Drosophila melanogaster Ance-4, Angiotensin-converting enzyme

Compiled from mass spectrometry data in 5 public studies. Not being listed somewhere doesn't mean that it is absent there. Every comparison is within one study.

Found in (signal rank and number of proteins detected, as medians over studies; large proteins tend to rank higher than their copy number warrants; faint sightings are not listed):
prepupa — rank 300 of 6900 (1 study)
larva — rank 980 of 5100 (2 studies, 440 to 1500)
head — rank 3900 of 5800 (2 studies, 3600 to 4200)

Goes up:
Lsp2 knockdown vs control, in Drosophila melanogaster prepupae: 1.6-fold (n=6)

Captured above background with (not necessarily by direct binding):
Golgi Mgat2-TurboID vs cytosolic V5-TurboID, in biotinylated proteins pulled down from larval hemolymph of Drosophila melanogaster expressing a biotin ligase in the fat body: 530-fold (n=3)